**Arabidopsis thaliana Syntaxin-132 (SYP132)**

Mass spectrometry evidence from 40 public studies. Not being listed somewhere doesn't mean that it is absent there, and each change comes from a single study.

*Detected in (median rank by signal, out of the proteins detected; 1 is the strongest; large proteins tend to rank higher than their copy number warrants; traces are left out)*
- root	rank 970 of 5700 (6 studies, 700 to 2500)
- leaf epidermis (Arabidopsis thaliana with Fusarium graminearum)	rank 940 of 3600 (1 study)
- seedling	rank 1600 of 4900 (11 studies, middle half 980 to 2000)
- cell suspension culture	rank 1700 of 4800 (1 study)
- leaf epidermis	rank 1500 of 3700 (1 study)
- shoot	rank 2100 of 6000 (3 studies, 1600 to 3300)
- leaf	rank 1600 of 3200 (6 studies, 940 to 2900)
- cultured cells	rank 2200 of 5100 (2 studies, 1800 to 2700)
- whole plant	rank 2300 of 4600 (5 studies, 890 to 3200)
- mature pollen	rank 2400 of 3700 (1 study)
- seed	rank 3500 of 7800 (1 study)

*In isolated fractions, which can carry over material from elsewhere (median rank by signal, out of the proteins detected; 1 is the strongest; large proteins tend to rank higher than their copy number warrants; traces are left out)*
- cultured cells, clathrin-coated vesicles	rank 82 of 3400 (1 study)
- root, plasma membrane	rank 150 of 4800 (1 study)
- hypocotyl, membranes	rank 160 of 910 (1 study)
- leaf, membranes	rank 550 of 2600 (1 study)

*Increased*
- nitrogen starvation vs control with nitrogen [Arabidopsis thaliana Col-0 plants]: 1.8x (n=4)

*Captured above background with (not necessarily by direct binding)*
- BIN2-YFP-TurboID vs YFP-YFP-TurboID proximity labeling [transgenic Arabidopsis thaliana seedlings expressing TurboID fusions, grown 16 days on 14N or 15N medium]: 89x (n=2)
- TurboID-YFP-LTI6b pull-down vs no-bait background control, in Col-0 [streptavidin pull-downs from 5-day-old Arabidopsis thaliana whole seedlings]: quantified only in Col-0 LTI6b bait (n=3)
- TurboID-YFP-LTI6b pull-down vs no-bait background control, in cesa3je5 [streptavidin pull-downs from 5-day-old Arabidopsis thaliana whole seedlings]: 88x (n=3)
- TurboID-YFP-LTI6b pull-down vs untagged Col-0 background [streptavidin pull-downs from biotin-treated Col-0 seedlings expressing TurboID-YFP-LTI6b vs streptavidin pull-downs from biotin-treated Col-0 seedlings without TurboID construct]: quantified only in LTI6b in Col-0 (n=3)
- TurboID-YFP-LTI6b pull-down vs untagged rhm1-1 background [streptavidin pull-downs from biotin-treated rhm1-1 mutant seedlings expressing TurboID-YFP-LTI6b vs streptavidin pull-downs from biotin-treated rhm1-1 mutant seedlings without TurboID construct]: quantified only in LTI6b in rhm1-1 (n=3)
- TurboID-YFP-REM1.2 vs Col-0 without TurboID, both in control medium [streptavidin pull-downs of biotinylated proteins from five-day-old Arabidopsis thaliana seedlings]: quantified only in REM1.2 control (n=3)
- TurboID-ROP6 pull-down vs TurboID-YFP alone, both mock-treated [streptavidin pull-downs from 7-day-old Arabidopsis thaliana seedlings expressing TurboID-Venus-ROP6 vs streptavidin pull-downs from 7-day-old Arabidopsis thaliana seedlings expressing TurboID-YFP]: 19x (n=3)
- TurboID-ROP6 pull-down vs TurboID-YFP alone, both IAA-treated [streptavidin pull-downs from 7-day-old Arabidopsis thaliana seedlings expressing TurboID-Venus-ROP6 vs streptavidin pull-downs from 7-day-old Arabidopsis thaliana seedlings expressing TurboID-YFP]: 11x (n=3)
- NRL5-miniTurbo pull-down vs promoter-only YFP-miniTurbo, both on control plates [miniTurbo proximity-labelling pull-downs from Arabidopsis thaliana seedlings]: 4.9x (n=6)
- NRL5-miniTurbo pull-down vs promoter-only YFP-miniTurbo, both under low water potential [miniTurbo proximity-labelling pull-downs from Arabidopsis thaliana seedlings]: 4.8x (n=4)
- NRL5 P335L-miniTurbo pull-down vs promoter-only YFP-miniTurbo, both on control plates [miniTurbo proximity-labelling pull-downs from Arabidopsis thaliana seedlings]: 4.6x (n=6)